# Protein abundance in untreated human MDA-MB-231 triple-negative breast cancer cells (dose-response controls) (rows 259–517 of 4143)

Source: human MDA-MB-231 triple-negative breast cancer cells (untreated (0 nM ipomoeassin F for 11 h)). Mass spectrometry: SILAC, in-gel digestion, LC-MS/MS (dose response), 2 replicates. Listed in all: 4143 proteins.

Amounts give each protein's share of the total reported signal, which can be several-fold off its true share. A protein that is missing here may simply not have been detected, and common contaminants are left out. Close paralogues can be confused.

symbol,accession,protein,share (%)
RPL8,P62917,Large ribosomal subunit protein uL2,0.057
NACA,E9PAV3,"Nascent polypeptide-associated complex subunit alpha, muscle-specific form",0.056
RPL19,P84098,Large ribosomal subunit protein eL19,0.056
DHX9,Q08211,ATP-dependent RNA helicase A,0.056
PSME1,Q06323,Proteasome activator complex subunit 1,0.055
EIF6,P56537,Eukaryotic translation initiation factor 6,0.055
SRSF1,Q07955,Serine/arginine-rich splicing factor 1,0.055
RPS6,P62753,Small ribosomal subunit protein eS6,0.054
TUFM,P49411,"Elongation factor Tu, mitochondrial",0.054
RPS13,P62277,Small ribosomal subunit protein uS15,0.054
PSMA6,P60900,Proteasome subunit alpha type-6,0.054
SERPINB1,P30740,Leukocyte elastase inhibitor,0.054
UBE2N/UBE2NL,P61088,Ubiquitin-conjugating enzyme E2 N,0.054
CGAS,Q8N884,Cyclic GMP-AMP synthase,0.054
HSPH1,Q92598,Heat shock protein 105 kDa,0.054
SERBP1,Q8NC51,SERPINE1 mRNA-binding protein 1,0.053
EIF4G1,Q04637,Eukaryotic translation initiation factor 4 gamma 1,0.053
KIF5B,P33176,Kinesin-1 heavy chain,0.052
SFN,P31947,14-3-3 protein sigma,0.052
ATP2A2,P16615,Sarcoplasmic/endoplasmic reticulum calcium ATPase 2,0.052
RPL35,P42766,Large ribosomal subunit protein uL29,0.052
FUS,P35637,RNA-binding protein FUS,0.052
PCBP2,Q15366,Poly(rC)-binding protein 2,0.052
XRCC5,P13010,X-ray repair cross-complementing protein 5,0.052
TARS1,P26639,"Threonine--tRNA ligase 1, cytoplasmic",0.052
PSMC5,P62195,26S proteasome regulatory subunit 8,0.052
G3BP1,Q13283,Ras GTPase-activating protein-binding protein 1,0.051
RPL27A,P46776,Large ribosomal subunit protein uL15,0.051
PSMC1,P62191,26S proteasome regulatory subunit 4,0.051
RPL17,P18621,Large ribosomal subunit protein uL22,0.05
ARCN1,P48444,Coatomer subunit delta,0.05
CAPNS1,P04632,Calpain small subunit 1,0.05
TPD52L2,O43399,Tumor protein D54,0.05
HMGB2,P26583,High mobility group protein B2,0.049
PSMA3,P25788,Proteasome subunit alpha type-3,0.049
SND1,Q7KZF4,Staphylococcal nuclease domain-containing protein 1,0.049
CORO1C,Q9ULV4,Coronin-1C,0.049
RPL27,P61353,Large ribosomal subunit protein eL27,0.049
VAPA,Q9P0L0,Vesicle-associated membrane protein-associated protein A,0.049
CAPZA1,P52907,F-actin-capping protein subunit alpha-1,0.048
ALDOC,P09972,Fructose-bisphosphate aldolase C,0.048
PGM1,P36871,Phosphoglucomutase-1,0.047
MATR3,P43243,Matrin-3,0.047
TBCA,O75347,Tubulin-specific chaperone A,0.047
RAC1,P63000,Ras-related C3 botulinum toxin substrate 1,0.047
NOP56,O00567,Nucleolar protein 56,0.047
CD44,P16070,CD44 antigen,0.047
CNN3,Q15417,Calponin-3,0.046
EIF4H,Q15056,Eukaryotic translation initiation factor 4H,0.046
TGM2,P21980,Protein-glutamine gamma-glutamyltransferase 2,0.046
EIF3C/EIF3CL,Q99613,Eukaryotic translation initiation factor 3 subunit C,0.046
EIF3F,O00303,Eukaryotic translation initiation factor 3 subunit F,0.045
PFKP,Q01813,"ATP-dependent 6-phosphofructokinase, platelet type",0.045
RPS12,P25398,Small ribosomal subunit protein eS12,0.045
PSMB1,P20618,Proteasome subunit beta type-1,0.045
COPB1,P53618,Coatomer subunit beta,0.045
RPS11,P62280,Small ribosomal subunit protein uS17,0.045
RRBP1,Q9P2E9,Ribosome-binding protein 1,0.045
CDC42,P60953,Cell division control protein 42 homolog,0.045
PDLIM1,O00151,PDZ and LIM domain protein 1,0.045
PDLIM5,Q96HC4,PDZ and LIM domain protein 5,0.044
ATIC,P31939,Bifunctional purine biosynthesis protein ATIC,0.044
RPL29,P47914,Large ribosomal subunit protein eL29,0.044
MACROH2A1,O75367,Core histone macro-H2A.1,0.044
RARS1,P54136,"Arginine--tRNA ligase, cytoplasmic",0.044
YARS1,P54577,"Tyrosine--tRNA ligase, cytoplasmic",0.044
HLA-C,P10321,"HLA class I histocompatibility antigen, C alpha chain",0.043
PAK2,Q13177,Serine/threonine-protein kinase PAK 2,0.043
EPRS1,P07814,Bifunctional glutamate/proline--tRNA ligase,0.043
ARF4,P18085,ADP-ribosylation factor 4,0.043
SERPINB6,P35237,Serpin B6,0.043
GARS1,P41250,Glycine--tRNA ligase,0.043
SHMT2,P34897,"Serine hydroxymethyltransferase, mitochondrial",0.043
TXNDC5,Q8NBS9,Thioredoxin domain-containing protein 5,0.042
CLIC4,Q9Y696,Chloride intracellular channel protein 4,0.042
RPL24,P83731,Large ribosomal subunit protein eL24,0.042
SH3BGRL3,Q9H299,SH3 domain-binding glutamic acid-rich-like protein 3,0.042
KPNA2,P52292,Importin subunit alpha-1,0.042
CALU,O43852,Calumenin,0.042
RPL3,P39023,Large ribosomal subunit protein uL3,0.041
PARP1,P09874,Poly [ADP-ribose] polymerase 1,0.041
DEK,P35659,Protein DEK,0.041
PPA1,Q15181,Inorganic pyrophosphatase,0.041
EIF3E,P60228,Eukaryotic translation initiation factor 3 subunit E,0.04
PHB2,Q99623,Prohibitin-2,0.04
DARS1,P14868,"Aspartate--tRNA ligase, cytoplasmic",0.04
LTA4H,P09960,Leukotriene A-4 hydrolase,0.04
VAT1,Q99536,Synaptic vesicle membrane protein VAT-1 homolog,0.04
DHX15,O43143,ATP-dependent RNA helicase DHX15,0.04
FH,P07954,"Fumarate hydratase, mitochondrial",0.04
G6PD,P11413,Glucose-6-phosphate 1-dehydrogenase,0.039
LAP3,P28838,Cytosol aminopeptidase,0.039
EIF3B,P55884,Eukaryotic translation initiation factor 3 subunit B,0.039
SEPTIN9,Q9UHD8,Septin-9,0.039
MAT2A,P31153,S-adenosylmethionine synthase isoform type-2,0.039
RPL15,P61313,Large ribosomal subunit protein eL15,0.038
PSMC3,P17980,26S proteasome regulatory subunit 6A,0.038
YWHAH,Q04917,14-3-3 protein eta,0.038
CNDP2,Q96KP4,Cytosolic non-specific dipeptidase,0.038
SRSF3,P84103,Serine/arginine-rich splicing factor 3,0.038
SLC3A2,P08195,Amino acid transporter heavy chain SLC3A2,0.038
SCP2,P22307,Sterol carrier protein 2,0.038
PPP1CA,P62136,Serine/threonine-protein phosphatase PP1-alpha catalytic subunit,0.038
TRIM28,Q13263,Transcription intermediary factor 1-beta,0.037
CBR1,P16152,Carbonyl reductase [NADPH] 1,0.037
RPS21,P63220,Small ribosomal subunit protein eS21,0.036
SEPTIN2,Q15019,Septin-2,0.036
PNP,P00491,Purine nucleoside phosphorylase,0.036
RHOA,P61586,Transforming protein RhoA,0.036
RAB7A,P51149,Ras-related protein Rab-7a,0.036
CDK1,P06493,Cyclin-dependent kinase 1,0.036
RPL9,P32969,Large ribosomal subunit protein uL6,0.036
FKBP4,Q02790,Peptidyl-prolyl cis-trans isomerase FKBP4,0.035
TXNRD1,Q16881,"Thioredoxin reductase 1, cytoplasmic",0.035
RUVBL2,Q9Y230,RuvB-like 2,0.035
PSMA4,P25789,Proteasome subunit alpha type-4,0.035
SUMO2,P61956,Small ubiquitin-related modifier 2,0.035
RANBP1,P43487,Ran-specific GTPase-activating protein,0.035
RPL26,P61254,Large ribosomal subunit protein uL24,0.035
PRPF19,Q9UMS4,Pre-mRNA-processing factor 19,0.035
DDX21,Q9NR30,Nucleolar RNA helicase 2,0.035
RPS9,P46781,Small ribosomal subunit protein uS4,0.035
ELAVL1,Q15717,ELAV-like protein 1,0.034
AARS1,P49588,"Alanine--tRNA ligase, cytoplasmic",0.034
CAPZB,P47756,F-actin-capping protein subunit beta,0.034
ACTR2,P61160,Actin-related protein 2,0.034
DDX3X/DDX3Y,O00571,ATP-dependent RNA helicase DDX3X,0.034
QARS1,P47897,Glutamine--tRNA ligase,0.034
LMNB2,Q03252,Lamin-B2,0.034
HNRNPR,O43390,Heterogeneous nuclear ribonucleoprotein R,0.034
HADHA,P40939,"Trifunctional enzyme subunit alpha, mitochondrial",0.034
IPO5,O00410,Importin-5,0.034
GOT2,P00505,"Aspartate aminotransferase, mitochondrial",0.033
HDGF,P51858,Hepatoma-derived growth factor,0.033
CS,O75390,"Citrate synthase, mitochondrial",0.033
PCNA,P12004,Proliferating cell nuclear antigen,0.033
RPS26/RPS26P11,P62854,Small ribosomal subunit protein eS26,0.033
HARS1,P12081,"Histidine--tRNA ligase, cytoplasmic",0.033
PSMB4,P28070,Proteasome subunit beta type-4,0.033
FDPS,P14324,Farnesyl pyrophosphate synthase,0.033
CBX3,Q13185,Chromobox protein homolog 3,0.033
EIF4A3,P38919,Eukaryotic initiation factor 4A-III,0.033
ANP32B,Q92688,Acidic leucine-rich nuclear phosphoprotein 32 family member B,0.033
RPS16,P62249,Small ribosomal subunit protein uS9,0.033
RPL36,Q9Y3U8,Large ribosomal subunit protein eL36,0.032
TUBB2A/TUBB2B,Q13885,Tubulin beta-2A chain,0.032
ALDH7A1,P49419,Alpha-aminoadipic semialdehyde dehydrogenase,0.032
EIF3D,O15371,Eukaryotic translation initiation factor 3 subunit D,0.032
PSMB6,P28072,Proteasome subunit beta type-6,0.032
NT5E,P21589,5'-nucleotidase,0.032
APEX1,P27695,DNA repair nuclease/redox regulator APEX1,0.032
RPN1,P04843,Dolichyl-diphosphooligosaccharide--protein glycosyltransferase subunit 1,0.032
SEC22B,O75396,Vesicle-trafficking protein SEC22b,0.032
FEN1,P39748,Flap endonuclease 1,0.032
HSD17B10,Q99714,3-hydroxyacyl-CoA dehydrogenase type-2,0.031
RUVBL1,Q9Y265,RuvB-like 1,0.031
YWHAG,P61981,14-3-3 protein gamma,0.031
RPL30,P62888,Large ribosomal subunit protein eL30,0.031
EIF3I,Q13347,Eukaryotic translation initiation factor 3 subunit I,0.03
TFRC,P02786,Transferrin receptor protein 1,0.03
GOT1,P17174,"Aspartate aminotransferase, cytoplasmic",0.03
PSMC6,P62333,26S proteasome regulatory subunit 10B,0.03
IDH1,O75874,Isocitrate dehydrogenase [NADP] cytoplasmic,0.03
PSME2,Q9UL46,Proteasome activator complex subunit 2,0.03
CSTB,P04080,Cystatin-B,0.03
MARCKS,P29966,Myristoylated alanine-rich C-kinase substrate,0.03
H2AZ2/H2AZ1,Q71UI9,Histone H2A.V,0.03
ERH,P84090,Enhancer of rudimentary homolog,0.029
NSFL1C,Q9UNZ2,NSFL1 cofactor p47,0.029
RPS15A,P62244,Small ribosomal subunit protein uS8,0.029
RPL23,P62829,Large ribosomal subunit protein uL14,0.029
MAN2B1,O00754,Lysosomal alpha-mannosidase,0.029
GLO1,Q04760,Lactoylglutathione lyase,0.029
ACAT1,P24752,"Acetyl-CoA acetyltransferase, mitochondrial",0.029
RPL32,P62910,Large ribosomal subunit protein eL32,0.029
LRPPRC,P42704,"Leucine-rich PPR motif-containing protein, mitochondrial",0.029
PSMD13,Q9UNM6,26S proteasome non-ATPase regulatory subunit 13,0.029
LGALS3,P17931,Galectin-3,0.029
EIF3L,Q9Y262,Eukaryotic translation initiation factor 3 subunit L,0.029
ALDH9A1,P49189,4-trimethylaminobutyraldehyde dehydrogenase,0.029
CAD,P27708,Multifunctional protein CAD,0.029
USP14,P54578,Ubiquitin carboxyl-terminal hydrolase 14,0.028
RPS28,P62857,Small ribosomal subunit protein eS28,0.028
RPS10,P46783,Small ribosomal subunit protein eS10,0.028
SNRPD2,P62316,Small nuclear ribonucleoprotein Sm D2,0.028
SEPTIN7,Q16181,Septin-7,0.028
HK1,P19367,Hexokinase-1,0.028
SYNE1,Q8NF91,Nesprin-1,0.028
NIBAN2,Q96TA1,Protein Niban 2,0.028
HNRNPH3,P31942,Heterogeneous nuclear ribonucleoprotein H3,0.028
EIF2S1,P05198,Eukaryotic translation initiation factor 2 subunit 1,0.028
SARNP,P82979,SAP domain-containing ribonucleoprotein,0.028
PSMD3,O43242,26S proteasome non-ATPase regulatory subunit 3,0.027
RAB14,P61106,Ras-related protein Rab-14,0.027
LRRC59,Q96AG4,Leucine-rich repeat-containing protein 59,0.027
SF3B3,Q15393,Splicing factor 3B subunit 3,0.027
COPA,P53621,Coatomer subunit alpha,0.027
SRSF9,Q13242,Serine/arginine-rich splicing factor 9,0.027
EIF3G,O75821,Eukaryotic translation initiation factor 3 subunit G,0.027
RPL38,P63173,Large ribosomal subunit protein eL38,0.027
ACTR1A,P61163,Alpha-centractin,0.026
PSAT1,Q9Y617,Phosphoserine aminotransferase,0.026
RPL21,P46778,Large ribosomal subunit protein eL21,0.026
ARPC2,O15144,Actin-related protein 2/3 complex subunit 2,0.026
AP2B1,P63010,AP-2 complex subunit beta,0.026
KIF15,Q9NS87,Kinesin-like protein KIF15,0.026
KTN1,Q86UP2,Kinectin,0.026
NUDT5,Q9UKK9,ADP-sugar pyrophosphatase,0.026
RPL22,P35268,Large ribosomal subunit protein eL22,0.026
MAP1B,P46821,Microtubule-associated protein 1B,0.026
RCN1,Q15293,Reticulocalbin-1,0.026
PSMC4,P43686,26S proteasome regulatory subunit 6B,0.026
DNAJB1,P25685,DnaJ homolog subfamily B member 1,0.026
COPG1,Q9Y678,Coatomer subunit gamma-1,0.025
PRDX5,P30044,"Peroxiredoxin-5, mitochondrial",0.025
OLA1,Q9NTK5,Obg-like ATPase 1,0.025
CPNE1,Q99829,Copine-1,0.025
EFHD2,Q96C19,EF-hand domain-containing protein D2,0.025
GART,P22102,Trifunctional purine biosynthetic protein adenosine-3,0.025
PRDX3,P30048,"Thioredoxin-dependent peroxide reductase, mitochondrial",0.025
ITGA3,P26006,Integrin alpha-3,0.025
RPS15,P62841,Small ribosomal subunit protein uS19,0.025
GNAI2,P04899,Guanine nucleotide-binding protein G(i) subunit alpha-2,0.025
ALYREF,Q86V81,THO complex subunit 4,0.025
HMGB3,O15347,High mobility group protein B3,0.025
PRKDC,P78527,DNA-dependent protein kinase catalytic subunit,0.025
NANS,Q9NR45,N-acetylneuraminate-9-phosphate synthase,0.025
PSMD1,Q99460,26S proteasome non-ATPase regulatory subunit 1,0.024
WARS1,P23381,"Tryptophan--tRNA ligase, cytoplasmic",0.024
SUB1,P53999,Activated RNA polymerase II transcriptional coactivator p15,0.024
UQCRC2,P22695,"Cytochrome b-c1 complex subunit 2, mitochondrial",0.024
CAV1,Q03135,Caveolin-1,0.024
SNRPD3,P62318,Small nuclear ribonucleoprotein Sm D3,0.024
UCHL3,P15374,Ubiquitin carboxyl-terminal hydrolase isozyme L3,0.024
RPL31,P62899,Large ribosomal subunit protein eL31,0.024
NPEPPS/NPEPPSL1,P55786,Puromycin-sensitive aminopeptidase,0.024
EIF5,P55010,Eukaryotic translation initiation factor 5,0.024
PDCD5,O14737,Programmed cell death protein 5,0.023
ANXA7,P20073,Annexin A7,0.023
SARS1,P49591,"Serine--tRNA ligase, cytoplasmic",0.023
SEPTIN11,Q9NVA2,Septin-11,0.023
ITGA2,P17301,Integrin alpha-2,0.023
OAT,P04181,"Ornithine aminotransferase, mitochondrial",0.023
UGP2,Q16851,UTP--glucose-1-phosphate uridylyltransferase,0.023
PFDN2,Q9UHV9,Prefoldin subunit 2,0.023
HINT1,P49773,Adenosine 5'-monophosphoramidase HINT1,0.023
ETF1,P62495,Eukaryotic peptide chain release factor subunit 1,0.023
RPL28,P46779,Large ribosomal subunit protein eL28,0.023
CAPRIN1,Q14444,Caprin-1,0.023
PSMB5,P28074,Proteasome subunit beta type-5,0.023
MAGED2,Q9UNF1,Melanoma-associated antigen D2,0.023
EIF3H,O15372,Eukaryotic translation initiation factor 3 subunit H,0.023
SSB,P05455,Lupus La protein,0.023
TUBB6,Q9BUF5,Tubulin beta-6 chain,0.022
KHDRBS1,Q07666,"KH domain-containing, RNA-binding, signal transduction-associated protein 1",0.022
GDI1,P31150,Rab GDP dissociation inhibitor alpha,0.022
KARS1,Q15046,Lysine--tRNA ligase,0.022
SF3B2,Q13435,Splicing factor 3B subunit 2,0.022
COX4I1,P13073,"Cytochrome c oxidase subunit 4 isoform 1, mitochondrial",0.022